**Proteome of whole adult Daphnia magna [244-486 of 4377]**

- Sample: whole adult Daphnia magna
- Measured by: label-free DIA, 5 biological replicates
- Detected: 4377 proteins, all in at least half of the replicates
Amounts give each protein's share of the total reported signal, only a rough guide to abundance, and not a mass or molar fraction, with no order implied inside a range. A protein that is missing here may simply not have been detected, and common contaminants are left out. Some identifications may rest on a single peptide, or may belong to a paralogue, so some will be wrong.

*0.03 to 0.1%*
- actin, Actin
- APZ42_001527, Putative Beta subunit of Na+/K+ ATPase
- APZ42_001568, Vitellogenin domain-containing protein
- APZ42_001700, Moesin/ezrin/radixin 1
- APZ42_001882, Cuticle protein
- APZ42_002059, Putative Malic enzyme
- APZ42_002346, Uncharacterized protein
- APZ42_002735, Troponin I
- APZ42_003499, Vitellogenin fused with superoxide dismutase
- APZ42_004009, Uncharacterized protein
- APZ42_004437, Cuticle protein
- APZ42_004663, Nucleosome assembly protein 1 1
- APZ42_005326, Uncharacterized protein
- APZ42_007003, Sodium/potassium-transporting ATPase subunit alpha
- APZ42_008971, Putative KRAB-A domain-containing protein 2
- APZ42_010846, Spectrin beta chain
- APZ42_011060, Angiotensin-converting enzyme
- APZ42_011070, Calcium-binding protein
- APZ42_011144, Trifunctional enzyme subunit alpha
- APZ42_011246, Cuticular protein
- APZ42_011377, NADH:ubiquinone oxidoreductase NDUFV2/24 kDa subunit
- APZ42_011412, T-complex protein 1 subunit gamma
- APZ42_011456, Collagen alpha-1(XI) chain
- APZ42_011457, Dihydrolipoyllysine-residue succinyltransferase component of 2-oxoglutarate dehydrogenase complex, mitochondrial
- APZ42_011509, Obstructor-G
- APZ42_011727, NADPH:adrenodoxin oxidoreductase, mitochondrial
- APZ42_011758, Gamma-interferon-inducible lysosomal thiol reductase
- APZ42_011832, Chitin deacetylase 9
- APZ42_011850, Elongation factor 1-gamma
- APZ42_012083, Adipocyte plasma membrane-associated protein
- APZ42_012128, VWFD domain-containing protein
- APZ42_012178, Cleavage stimulation factor 64 kDa subunit
- APZ42_012307, Putative Cold-shock DNA-binding family protein
- APZ42_012353, 60S ribosomal protein L18
- APZ42_012355, Propanoyl-CoA:carbon dioxide ligase subunit alpha
- APZ42_012416, NADH dehydrogenase 1 alpha subcomplex subunit 4
- APZ42_012835, CCT-beta
- APZ42_012838, 15-oxoprostaglandin 13-reductase
- APZ42_012971, Angiotensin-converting enzyme
- APZ42_013122, Alanine--glyoxylate aminotransferase
- APZ42_013202, Aminopeptidase W07G4.4
- APZ42_013350, 40S ribosomal protein S12
- APZ42_013650, Inorganic diphosphatase
- APZ42_013653, Clip-domain serine protease
- APZ42_013940, Hepatocyte growth factor-like protein
- APZ42_014157, Cytochrome c oxidase subunit 6C
- APZ42_014221, Fibrillin-1
- APZ42_014224, Glutathione S transferase E10
- APZ42_014287, Tubulin alpha chain
- APZ42_014337, Cytochrome c oxidase subunit
- APZ42_014427, BPTI/Kunitz inhibitor domain-containing protein
- APZ42_014428, BPTI/Kunitz inhibitor domain-containing protein
- APZ42_014451, Glutathione S-transferase
- APZ42_014474, 40S ribosomal protein S29
- APZ42_014655, Peptidase S1 domain-containing protein
- APZ42_014873, Putative Aminopeptidase N
- APZ42_014913, Uncharacterized protein
- APZ42_015011, Leukotriene A(4) hydrolase
- APZ42_015250, Phosphoglycerate mutase
- APZ42_015339, Tubulin beta chain
- APZ42_015376, Beta-klotho
- APZ42_015459, Spermidine synthase
- APZ42_016041, Peptidyl-prolyl cis-trans isomerase
- APZ42_016290, Succinate dehydrogenase [ubiquinone] flavoprotein subunit, mitochondrial
- APZ42_016291, Glutamine--fructose-6-phosphate transaminase (isomerizing)
- APZ42_016414, CUB domain-containing protein
- APZ42_016652, 3-hydroxyacyl-CoA dehydrogenase type-2
- APZ42_016793, Laminin subunit beta-1
- APZ42_016904, Peptidyl-prolyl cis-trans isomerase
- APZ42_017097, Peroxiredoxin 1
- APZ42_017127, Clip-domain serine protease
- APZ42_017128, Chitin-binding type-2 domain-containing protein
- APZ42_017188, Sulfotransferase 1C2
- APZ42_017193, Sulfotransferase family cytosolic 1B member
- APZ42_017195, Dehydrogenase/reductase SDR family member 4
- APZ42_017240, Uncharacterized protein
- APZ42_017257, Cytochrome c oxidase subunit
- APZ42_017479, Medium-chain specific acyl-CoA dehydrogenase, mitochondrial
- APZ42_017556, Uncharacterized protein
- APZ42_017642, Superoxide dismutase
- APZ42_017644, Calcyphosin protein
- APZ42_017728, Alcohol dehydrogenase A
- APZ42_017757, Putative Fibronectin type-III domain-containing protein 3A
- APZ42_017849, HEAT shock 70 kDa protein cognate 5
- APZ42_017864, Nervana 3
- APZ42_017911, 60S acidic ribosomal protein P0
- APZ42_017957, Dolichyl-diphosphooligosaccharide--protein glycosyltransferase subunit 2
- APZ42_018072, C-type lectin ctl-galactose binding
- APZ42_018092, Phosphoglucomutase
- APZ42_018181, Uncharacterized protein
- APZ42_018254, Calmodulin
- APZ42_018389, Cytochrome b-c1 complex subunit 7
- APZ42_018394, 6-phosphogluconate dehydrogenase, decarboxylating
- APZ42_018395, Flavin reductase (NADPH)
- APZ42_018583, RNA helicase
- APZ42_018608, Reticulon-like protein
- APZ42_018663, Fumarylacetoacetase
- APZ42_018781, Neb-cGP
- APZ42_018782, Acetyltransferase component of pyruvate dehydrogenase complex
- APZ42_019005, Putative ETHE1 protein
- APZ42_019186, Glycerol-3-phosphate dehydrogenase
- APZ42_019272, Tropomyosin-1
- APZ42_019312, Alanine aminotransferase 2
- APZ42_019313, Glutathione transferase
- APZ42_019355, Heat shock protein 83
- APZ42_019388, ATP-dependent 6-phosphofructokinase
- APZ42_019399, Protein disulfide-isomerase
- APZ42_019565, T-complex protein 1 subunit zeta
- APZ42_019691, Pept_C1 domain-containing protein
- APZ42_019693, Uncharacterized protein
- APZ42_019723, Oxoglutarate dehydrogenase (succinyl-transferring)
- APZ42_019768, Malic enzyme
- APZ42_019845, GMP reductase
- APZ42_019994, Glutathione transferase
- APZ42_019996, CUB domain-containing protein
- APZ42_020109, PKS_ER domain-containing protein
- APZ42_020437, GTP-binding nuclear protein
- APZ42_020457, Transgelin
- APZ42_020601, Peroxisomal multifunctional enzyme type
- APZ42_020602, Hsc70-interacting protein 1
- APZ42_020734, CCT-epsilon
- APZ42_020866, 10-formyltetrahydrofolate dehydrogenase
- APZ42_020909, Proton-translocating NAD(P)(+) transhydrogenase
- APZ42_020913, Ras GTPase-activating protein-binding protein
- APZ42_020965, Ras-related protein Rab-1A
- APZ42_021036, Uncharacterized protein
- APZ42_021038, Cysteine and glycine-rich protein
- APZ42_021384, NADH-ubiquinone oxidoreductase 75 kDa subunit, mitochondrial
- APZ42_021474, Peroxiredoxin-5
- APZ42_021612, ZM domain-containing protein
- APZ42_021636, Membrane glycoprotein lig-1
- APZ42_021740, Membrane glycoprotein lig-1
- APZ42_022182, Glycine N-methyltransferase
- APZ42_022226, Vinculin
- APZ42_022300, Putative Nucleoplasmin protein
- APZ42_022428, Putative Dynein light chain
- APZ42_022447, glutathione transferase
- APZ42_022522, Globin domain-containing protein
- APZ42_022676, Heme-binding protein 2
- APZ42_022724, 40S ribosomal protein S13
- APZ42_022729, Heat shock 70 kDa protein 4L
- APZ42_022926, Dihydrolipoyl dehydrogenase
- APZ42_022969, HABP4_PAI-RBP1 domain-containing protein
- APZ42_023370, Nascent Polypeptide-associated complex subunit alpha
- APZ42_023486, Clip-domain serine protease
- APZ42_023577, Dihydropteridine reductase
- APZ42_023701, Uncharacterized protein
- APZ42_023703, Fumarate hydratase
- APZ42_023861, Acetyl-CoA C-myristoyltransferase
- APZ42_024144, Acyl-CoA-binding protein
- APZ42_024195, Cytochrome P450 3A40
- APZ42_024301, ATP synthase subunit d, mitochondrial
- APZ42_024490, Cytochrome b-c1 complex subunit 2, mitochondrial
- APZ42_024576, Glycogenin-1
- APZ42_024772, Putative Z band alternatively spliced PDZ-motif protein
- APZ42_024778, V-type proton ATPase subunit G
- APZ42_024903, 40S ribosomal protein S19a
- APZ42_024905, GTP:AMP phosphotransferase, mitochondrial
- APZ42_025392, Myosin regulatory light chain
- APZ42_025430, Poly(U)-specific endoribonuclease
- APZ42_025438, Cuticular protein
- APZ42_025595, Proteasome subunit beta
- APZ42_025850, Phosphoethanolamine N-methyltransferase
- APZ42_026095, Carboxypeptidase B2
- APZ42_026324, Dolichyl-diphosphooligosaccharide--protein glycosyltransferase 48 kDa subunit
- APZ42_026375, Cuticular protein analogous to peritrophins 1-D
- APZ42_026383, Maltase A6
- APZ42_026441, Adenylyl cyclase-associated protein 1
- APZ42_026487, Polyadenylate-binding protein
- APZ42_026670, Cystatin-like protein
- APZ42_026728, Threonyl-tRNA synthetase
- APZ42_026847, 60S ribosomal protein L18a
- APZ42_026897, Pyruvate dehydrogenase E1 component subunit beta
- APZ42_026918, Plastin-3
- APZ42_027031, Vitellogenin-1
- APZ42_027034, Sushi domain-containing protein
- APZ42_027182, Tissue factor pathway inhibitor
- APZ42_027183, Cytochrome c1
- APZ42_027185, Superoxide dismutase
- APZ42_027247, Actin-interacting protein 1
- APZ42_027290, S-formylglutathione hydrolase
- APZ42_027466, Transaldolase
- APZ42_027511, Deltameth_res domain-containing protein
- APZ42_027513, Lysozyme
- APZ42_028034, Ribonucloprotein
- APZ42_028139, Sulfotransferase family cytosolic 1B member
- APZ42_028163, Carbonyl reductase (NADPH)
- APZ42_028345, Complex I-B22
- APZ42_028382, Prohibitin
- APZ42_028475, Cuticular protein
- APZ42_028671, Cytoglobin-2
- APZ42_028735, Uncharacterized protein
- APZ42_028736, Alcohol dehydrogenase class
- APZ42_028774, Staphylococcal nuclease domain-containing protein
- APZ42_028781, Putative Fibulin 1 and
- APZ42_029320, Proteasome subunit alpha type
- APZ42_029379, Probable methylmalonate-semialdehyde dehydrogenase [acylating], mitochondrial
- APZ42_029384, Endocuticle structural glycoprotein SgAbd-1
- APZ42_029388, Putative Endocuticle structural glycoprotein SgAbd-1
- APZ42_029491, Trifunctional enzyme subunit beta, mitochondrial
- APZ42_029556, Viking
- APZ42_029557, Putative Collagen alpha-1(XXV) chain
- APZ42_029677, Transforming growth factor-beta-induced protein Ig-H3
- APZ42_030616, 4-alpha-glucanotransferase
- APZ42_030650, Fascilin 2-like protein
- APZ42_030703, Retinal dehydrogenase 1
- APZ42_030742, Thioredoxin
- APZ42_030945, Gamma-cystathionase
- APZ42_031339, Spectrin alpha chain
- APZ42_031663, Putative Collagen alpha-1(XXVII) chain
- APZ42_031664, Acetyl-CoA acetyltransferase, cytosolic
- APZ42_031690, Proliferation-associated protein 2G4
- APZ42_031691, Beta-galactosidase
- APZ42_031730, Uncharacterized protein
- APZ42_031874, Microtubule-associated protein Jupiter
- APZ42_032136, Valyl-tRNA synthetase
- APZ42_032144, Pollen-specific leucine-rich repeat
- APZ42_032145, Alkaline phosphatase
- APZ42_032178, Fasciclin-1 fasciclin i fas i fcn-like protein
- APZ42_032294, Villin-1
- APZ42_032337, PDZ and LIM domain protein 3
- APZ42_032543, Cuticular protein
- APZ42_032608, Chitin-binding type-2 domain-containing protein
- APZ42_032686, Hemolectin
- APZ42_032729, 40S ribosomal protein S10
- APZ42_032859, Vesicle-associated membrane protein-associated protein A
- APZ42_033197, Cytochrome-b5 reductase
- APZ42_033287, Uncharacterized protein
- APZ42_033465, Cathepsin L
- APZ42_033593, Isocitrate dehydrogenase
- APZ42_033595, Ubiquitin modifier-activating enzyme 1
- APZ42_033657, CCDC66 domain-containing protein
- APZ42_033774, Hematopoietic prostaglandin D synthase
- APZ42_033834, SVWC domain-containing protein
- APZ42_034075, Vesicle-fusing ATPase
- EOG090X00BY, EOG090X00BY
- EOG090X0822, EOG090X0822
- EOG090X0BEK, ATP synthase subunit gamma
- EOG090X0CZV, Ribosomal protein
- EOG090X0DNU, 60S ribosomal protein L9
- EOG090X0F8Y, EOG090X0F8Y
- EOG090X0IZN, 60S ribosomal protein L35a
- EOG090X0NTN, 60S ribosomal protein L44